== SGPL1 (Sphingosine-1-phosphate lyase 1) in Homo sapiens (entries 1 to 260 of 782) ==

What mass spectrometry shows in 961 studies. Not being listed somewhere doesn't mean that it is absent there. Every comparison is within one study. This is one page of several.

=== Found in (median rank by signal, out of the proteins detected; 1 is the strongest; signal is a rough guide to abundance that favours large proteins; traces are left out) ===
* NCI-H660 cells  #310 of 9500 (1 study)
* urothelial tumoroids  #300 of 3800 (1 study)
* pancreatic β-like cell spheroids  #230 of 2400 (1 study)
* PEO1 cells  #400 of 6300 (1 study)
* urothelial tumor cells  #420 of 3700 (1 study)
* Huh7 cells (Homo sapiens with MERS coronavirus)  #680 of 6900 (1 study)
* N/TERT-1 keratinocytes  #690 of 6900 (1 study)
* iPSC-derived astrocytes (Homo sapiens with JC polyomavirus)  #780 of 7600 (1 study)
* macrophages  #560 of 3900 (1 study)
* OVCAR-3 cells  #840 of 8700 (2 studies, 350 to 1300)
* Calu-3 cells  #780 of 7400 (2 studies, 320 to 1200)
* H441 cells  #800 of 7600 (3 studies, 750 to 1300)
* GSC456 glioblastoma stem cells  #800 of 7000 (1 study)
* mature monocyte-derived dendritic cells  #590 of 3800 (1 study)
* urothelial cells (Homo sapiens with BK polyomavirus)  #840 of 7500 (1 study)
* astrocytes (Homo sapiens with Human immunodeficiency virus 1 with Severe acute respiratory syndrome coronavirus 2)  #730 of 5600 (1 study)
* urothelial cells  #840 of 7500 (1 study)
* MCF7 and T47D cells  #850 of 7400 (1 study)
* OV231 cells  #840 of 7200 (1 study)
* mature monocyte-derived dendritic cells (Homo sapiens with human herpesvirus 1)  #600 of 3800 (1 study)
* proximal tubular epithelial cells  #790 of 6400 (1 study)
* astrocytes (Homo sapiens with Severe acute respiratory syndrome coronavirus 2)  #740 of 5600 (1 study)
* Huh7 cells (Homo sapiens with SARS coronavirus)  #800 of 6500 (1 study)
* prostate cancer organoids  #850 of 7100 (1 study)
* low-grade serous ovarian carcinoma cell lines  #770 of 5500 (1 study)
* iPSC-derived neural cells  #970 of 8300 (1 study)
* Hs 578T cells  #810 of 5800 (1 study)
* ovarian tumor  #910 of 7300 (3 studies, 910 to 1400)
* monocyte-derived mature dendritic cells (Homo sapiens with Human alphaherpesvirus 1)  #680 of 3900 (1 study)
* LNCaP AI cells  #910 of 6700 (1 study)
* monocyte-derived mature dendritic cells  #690 of 3900 (1 study)
* neural stem cells  #1000 of 8400 (2 studies, 800 to 1300)
* mature monocyte-derived dendritic cells (Homo sapiens with human herpesvirus 2)  #700 of 3800 (1 study)
* BT-549 cells  #960 of 7000 (3 studies, 780 to 2400)
* bladder cancer cell lines  #820 of 4900 (1 study)
* monocyte-derived mature dendritic cells (Homo sapiens with Human alphaherpesvirus 2)  #740 of 3900 (1 study)
* Calu-3 cells (Homo sapiens with Severe acute respiratory syndrome coronavirus 2)  #1000 of 7400 (4 studies, 460 to 2200)
* prostate cancer cells  #1000 of 7100 (3 studies, 770 to 1700)
* KM12 cells  #900 of 5500 (2 studies, 720 to 1100)
* HLE-B3 cells  #840 of 4600 (1 study)
* Ishikawa cells  #910 of 5400 (2 studies, 780 to 1000)
* LS1034 cells  #1100 of 7900 (1 study)
* A549-hACE2 cells  #1000 of 6700 (1 study)
* AGS cells  #920 of 5300 (3 studies, 620 to 1100)
* A549-hACE2 cells (Homo sapiens with Severe acute respiratory syndrome coronavirus 2)  #1000 of 6700 (1 study)
* NUGC-4 cells  #620 of 2300 (1 study)
* Caco-2 cells (Homo sapiens with Severe acute respiratory syndrome coronavirus 2)  #920 of 5100 (4 studies, 560 to 1200)
* SK-BR-3 cells  #970 of 5600 (1 study)
* bone marrow-derived mesenchymal stromal cells  #340 of 650 (1 study)
* GP2d cells  #1100 of 6200 (1 study)
* iPSC-derived microglia  #1100 of 6500 (3 studies, 610 to 1300)
* MKN45 cells  #670 of 2400 (1 study)
* urinary bladder  #920 of 4600 (1 study)
* RH36 cells  #890 of 4300 (1 study)
* ERα-CALUX cells  #940 of 4700 (1 study)
* organotypic epidermis  #1100 of 6700 (1 study)
* SW620 cells  #1100 of 6700 (4 studies, 750 to 2000)
* bile duct  #960 of 4600 (1 study)
* intestinal organoid monolayers (Homo sapiens with microbial community)  #1100 of 6300 (1 study)
* RCC4 cells  #1200 of 6300 (1 study)
* kidney tubular epithelial cells  #1400 of 9200 (1 study)
* ovarian clear cell carcinoma cells  #1100 of 6100 (1 study)
* low-grade serous ovarian cancer cells  #850 of 3400 (1 study)
* BT-474 cells  #1300 of 7700 (2 studies, 850 to 1700)
* microglia  #1300 of 7200 (1 study)
* HFE145 cells  #730 of 2400 (1 study)
* NCI-H1975 cells  #1100 of 5500 (2 studies, 700 to 1500)
* ovarian carcinoma  #1000 of 4400 (1 study)
* 293T cells  #1300 of 7600 (1 study)
* BT-20 cells  #1200 of 6000 (2 studies, 860 to 1500)
* stratum corneum  #910 of 3500 (1 study)
* SaOS-2 cells  #1300 of 7000 (1 study)
* 293T cells (Homo sapiens with Severe acute respiratory syndrome coronavirus 2)  #1300 of 7600 (1 study)
* HBLAK cells  #760 of 2400 (1 study)
* cervical squamous cell carcinoma cells  #1200 of 6300 (1 study)
* patient-derived tumoroids  #1300 of 6600 (1 study)
* OE33 cells  #1000 of 4600 (2 studies, 990 to 1100)
* RT-112 cells  #790 of 2600 (1 study)
* prostate tumor orthograft (Homo sapiens with Mus musculus)  #850 of 3000 (1 study)
* NCI-H838 cells  #880 of 3100 (1 study)
* SW480 cells  #1300 of 6900 (7 studies, 950 to 2900)
* LS180 cells  #1700 of 11000 (1 study)
* HMC3 cells  #1500 of 8100 (2 studies, 1100 to 1800)
* BE(2)-C cells  #1400 of 7400 (1 study)
* pleura  #1200 of 5500 (1 study)
* valve interstitial cells  #1400 of 7600 (1 study)
* iPSC-derived cardiac cells  #1400 of 6800 (1 study)
* BLM cells  #1500 of 7700 (1 study)
* Caco-2 cells  #1200 of 4900 (6 studies, 580 to 4800)
* SKOV3-IP1 cells  #1400 of 6300 (1 study)
* A549 cells (Homo sapiens with Simian adenovirus Y25 with Severe acute respiratory syndrome coronavirus 2)  #1400 of 6400 (1 study)
* VL-17A cells  #1300 of 6100 (1 study)
* iPSC-derived astrocytes  #1400 of 6800 (4 studies, 930 to 2000)
* cortical organoids  #1200 of 4900 (4 studies, 1000 to 2400)
* induced hepatocytes  #1300 of 5900 (1 study)
* iPSC-derived midbrain progenitor cells  #1400 of 6700 (1 study)
* telencephalic organoids  #1300 of 5900 (1 study)
* breast tumor  #1200 of 4600 (5 studies, 1100 to 3000)
* liver spheroids  #1100 of 3700 (2 studies, 990 to 1200)
* enteroids  #1400 of 6300 (1 study)
* KYSE-270 cells  #1600 of 8300 (1 study)
* HT-29 cells  #1500 of 7500 (5 studies, 650 to 1900)
* C-28/I2 cells  #1100 of 3800 (1 study)
* Flp-In T-REx 293 cells  #1700 of 8300 (1 study)
* monocyte-derived macrophages  #1300 of 5000 (8 studies, middle half 570 to 2300)
* skin tumor  #1500 of 6500 (1 study)
* A431 cells  #1600 of 7900 (3 studies, 1600 to 2700)
* BT40 cells  #1200 of 4600 (1 study)
* PC-3 cells  #1400 of 5800 (10 studies, middle half 1200 to 2400)
* midbrain organoids  #1500 of 6300 (1 study)
* myotubes  #1300 of 4800 (1 study)
* fibroblasts (Homo sapiens with Human betaherpesvirus 5)  #1500 of 6900 (1 study)
* OECM-1 cells  #1500 of 6700 (1 study)
* iPSC-derived macrophages  #1300 of 4500 (4 studies, 540 to 1600)
* colorectal cancer organoids  #1500 of 6200 (3 studies, 1200 to 2000)
* giant cell tumor of bone cells  #1600 of 7000 (1 study)
* NCI-H2030 cells  #1400 of 5600 (2 studies, 1300 to 1500)
* astrocytes  #1300 of 4800 (2 studies, 570 to 2000)
* U2OS cells  #1300 of 5000 (19 studies, middle half 1100 to 1800)
* jejunal enterocytes  #1500 of 6200 (1 study)
* craniopharyngioma  #1100 of 3600 (1 study)
* Huh7 cells  #1600 of 7200 (11 studies, middle half 1100 to 2200)
* PSN1 cells  #1800 of 8900 (1 study)
* iPSC-derived endothelial cells  #1600 of 6700 (1 study)
* SU.86.86 cells  #1700 of 7900 (1 study)
* A549 cells (Homo sapiens with Influenza A virus)  #1600 of 7100 (4 studies, 840 to 2100)
* HPAC cells  #940 of 2400 (3 studies, 710 to 970)
* cholangiocytes  #1700 of 7500 (1 study)
* DLD-1 cells  #1300 of 4200 (8 studies, middle half 1100 to 1400)
* PNT1A cells  #1400 of 5300 (1 study)
* gastric cancer cell lines  #1700 of 7500 (1 study)
* differentiated neural progenitor cells  #1500 of 5900 (1 study)
* TIG-3 cells  #1600 of 6700 (1 study)
* EGI-1 cells  #1500 of 5800 (1 study)
* fibroblasts (Homo sapiens with human cytomegalovirus)  #1600 of 6600 (1 study)
* cerebral organoids  #1600 of 6100 (6 studies, 950 to 2400)
* HK-2 cells  #1400 of 4600 (2 studies, 920 to 1800)
* neural progenitor cells  #1700 of 7300 (3 studies, 560 to 2000)
* SW480 and SW620 cells  #1200 of 3700 (1 study)
* CuFi-5 cells  #1200 of 3700 (1 study)
* iPSC-derived cardioids  #1400 of 4600 (1 study)
* NCI-H1568 cells  #1700 of 7200 (1 study)
* HFFF-TERT fibroblasts (Homo sapiens with Human betaherpesvirus 5)  #1700 of 7000 (2 studies, 1300 to 2100)
* HaCaT cells (Homo sapiens with Human alphaherpesvirus 1)  #1600 of 5800 (1 study)
* osteosarcoma cells  #1700 of 7100 (1 study)
* double-positive cells  #1600 of 5800 (1 study)
* OE19 cells  #1200 of 3200 (1 study)
* A549 cells (Homo sapiens with Influenza B virus)  #1500 of 5300 (1 study)
* C3A cells  #1200 of 3400 (1 study)
* cytotrophoblast progenitor cells  #1100 of 2900 (1 study)
* NIH:OVCAR-3 cells  #1500 of 4900 (1 study)
* RD cells  #1800 of 7700 (2 studies, 1600 to 2100)
* differentiated neurons  #1200 of 3200 (1 study)
* cultured cancer cells  #1900 of 8300 (1 study)
* Ewing sarcoma xenograft tumors (Homo sapiens with Mus musculus)  #1600 of 5600 (1 study)
* OV81.2 cells  #1800 of 7200 (1 study)
* pericytes  #1700 of 6500 (1 study)
* MCF7 cells  #1400 of 4700 (27 studies, middle half 1300 to 1800)
* hepatic stellate cells  #1700 of 6400 (1 study)
* OKF6/TERT1 cells  #1400 of 4100 (1 study)
* osteoblasts  #1800 of 7100 (1 study)
* renal proximal tubular epithelial cells  #1900 of 7500 (1 study)
* LX-2 cells  #1800 of 7300 (2 studies, 1100 to 2600)
* glioma stem cells  #1800 of 7000 (3 studies, 1500 to 2200)
* A549 cells  #1700 of 6300 (26 studies, middle half 1200 to 2100)
* liver metastasis  #1800 of 7000 (1 study)
* hTERT RPE-1 cells  #1800 of 7100 (3 studies, 1800 to 2600)
* HFFF2 cells (Homo sapiens with Human betaherpesvirus 5)  #1800 of 6800 (1 study)
* pancreatic tumor  #2000 of 8200 (2 studies, 1200 to 2800)
* pancreatic islets  #1700 of 5800 (2 studies, 1000 to 2300)
* HepG2 cells  #1700 of 6000 (20 studies, middle half 1100 to 2200)
* intestinal epithelial cell monolayers  #1600 of 5500 (1 study)
* Huh7 cells (Homo sapiens with Severe acute respiratory syndrome coronavirus 2)  #1700 of 5900 (2 studies, 900 to 2500)
* head and neck squamous cell carcinoma tumor  #2100 of 9200 (1 study)
* MCF10A cells  #1600 of 5600 (9 studies, middle half 1500 to 2200)
* neuroepithelial stem cells  #1300 of 3200 (1 study)
* D283 Med cells  #2200 of 9600 (1 study)
* renal proximal tubular epithelial cells (Homo sapiens with BK polyomavirus)  #1900 of 7500 (1 study)
* 1411H cells  #1000 of 2100 (1 study)
* MDA-MB-231-LM2 cells  #1700 of 5600 (1 study)
* embryonic stem cells  #1900 of 7100 (6 studies, 1100 to 2200)
* sonicate fluid  #1200 of 2700 (1 study)
* HSMM-C3 cells  #1400 of 4100 (1 study)
* pancreatic cancer cells  #1800 of 6300 (3 studies, 1000 to 2800)
* T47D cells  #1700 of 5700 (4 studies, 1100 to 2500)
* hepatocytes  #1300 of 3500 (7 studies, 1000 to 1600)
* SK-MEL-147 cells  #2000 of 8000 (1 study)
* SK-N-BE(2) cells  #1800 of 6600 (2 studies, 1500 to 2100)
* endometrial organoids  #730 of 1100 (1 study)
* HaCaT cells  #1600 of 4900 (6 studies, 1200 to 2100)
* 2-cell embryo  #1800 of 6100 (1 study)
* iPSC-derived cardiomyocytes  #1700 of 6000 (7 studies, 1400 to 2000)
* OVCAR-8 cells  #1800 of 6300 (2 studies, 1100 to 2500)
* NBL-S cells  #1400 of 3900 (1 study)
* LS174T cells  #1800 of 6000 (1 study)
* MDA-MB-415 cells  #1400 of 4000 (1 study)
* LPS141 cells  #1900 of 6600 (1 study)
* SNU-423 cells  #1900 of 6600 (1 study)
* MDA-MB-468 cells  #1700 of 5600 (5 studies, 1300 to 2400)
* NCI-H1650 cells  #1300 of 3300 (1 study)
* IMR-90 cells  #2000 of 7500 (1 study)
* tumor  #1800 of 6200 (1 study)
* skin organoid epidermis  #1900 of 7100 (1 study)
* SK-N-BE(2) cells (Homo sapiens with Human alphaherpesvirus 3)  #1700 of 5600 (1 study)
* COR-L24 cells  #2100 of 8500 (1 study)
* oral squamous cell carcinoma  #1600 of 4600 (1 study)
* SNU-C5 cells (Homo sapiens with Escherichia coli)  #2200 of 9100 (1 study)
* neurons  #1800 of 5800 (1 study)
* liver  #1600 of 4700 (20 studies, middle half 1400 to 2200)
* soleus muscle  #1800 of 5800 (1 study)
* LNCaP cells  #1800 of 6000 (7 studies, 1200 to 2800)
* colorectal tumor  #1800 of 6100 (3 studies, 1800 to 2300)
* SH-SY5Y cells  #2000 of 7300 (14 studies, middle half 1500 to 2300)
* SW1710 cells  #1200 of 2500 (1 study)
* induced neurons  #1900 of 6700 (4 studies, 1400 to 2200)
* MRC-5 cells (Homo sapiens with Simian adenovirus Y25 with Severe acute respiratory syndrome coronavirus 2)  #1800 of 5900 (1 study)
* white matter  #1700 of 5200 (2 studies, 880 to 2600)
* A549 cells (Homo sapiens with Human adenovirus C serotype 5)  #1800 of 5600 (1 study)
* bone marrow mesenchymal stem cells  #1800 of 5500 (2 studies, 1500 to 2100)
* LGG275 astrocytoma cells  #1700 of 5300 (1 study)
* HFF-1 cells (Homo sapiens with Human betaherpesvirus 5)  #1700 of 5100 (1 study)
* glioblastoma stem cells  #1200 of 2500 (1 study)
* HCT116 cells  #1800 of 5700 (28 studies, middle half 1400 to 2200)
* A-498 cells  #2100 of 7400 (1 study)
* Huh7 cells (Homo sapiens with Dengue virus)  #1000 of 1800 (1 study)
* H1299 cells  #2100 of 7500 (2 studies, 2000 to 2200)
* podocytes  #1300 of 2900 (1 study)
* MCF7-TR cells  #870 of 1300 (1 study)
* MNT-1 cells  #1900 of 5800 (2 studies, 1800 to 1900)
* trophectoderm-like cells  #2300 of 8600 (1 study)
* VCaP cells  #2000 of 6300 (2 studies, 1900 to 2000)
* colon organoids  #1800 of 5400 (2 studies, 1700 to 2000)
* iPSC-derived neuronal cells  #2200 of 7600 (1 study)
* glioblastoma cells  #2100 of 7200 (3 studies, 2000 to 2600)
* ileum  #1500 of 3500 (1 study)
* MIA PaCa-2 cells  #2100 of 6800 (5 studies, 960 to 2600)
* cardiac fibroblasts  #1400 of 3200 (2 studies, 1200 to 1600)
* NCI-H292 cells  #1900 of 6000 (1 study)
* ARPE-19 cells  #2000 of 6600 (2 studies, 1700 to 2400)
* KURAMOCHI cells  #1800 of 5100 (1 study)
* HPAF-II cells  #1300 of 2700 (3 studies, 1300 to 1800)
* testis  #1900 of 5700 (1 study)
* iPSC-derived cortical neurons  #1900 of 5500 (2 studies, 1500 to 2200)
* colon goblet cells  #2100 of 6800 (1 study)
* monocytes (Homo sapiens with Zika virus)  #1300 of 2800 (1 study)
* iPSC-derived dopaminergic neurons  #2400 of 8800 (1 study)
* hepatocyte spheroids  #1400 of 3200 (3 studies, 1400 to 1500)
* SNU-C5 cells  #2300 of 8000 (1 study)
* lung  #1900 of 5800 (5 studies, 1300 to 4200)
* bronchial epithelial cells  #1600 of 3700 (3 studies, 1100 to 2200)
* NB1 cells  #2400 of 8300 (2 studies, 2100 to 2600)
* DAOY cells  #2000 of 5900 (2 studies, 1600 to 2400)
* SCC-25 cells  #1500 of 3300 (1 study)
* T-REx-293 cells  #2200 of 7100 (2 studies, 1800 to 2600)
* pancreatic neuroendocrine neoplasm  #2200 of 7000 (1 study)
* U-87 MG cells  #2200 of 7400 (3 studies, 920 to 4900)
* 22Rv1 cells  #2000 of 6000 (5 studies, 1800 to 2500)
* esophagus  #1800 of 4600 (4 studies, 1000 to 2300)
* primary hepatocytes  #1900 of 5400 (2 studies, 1900 to 2000)
* CFPAC-1 cells  #1200 of 2200 (2 studies)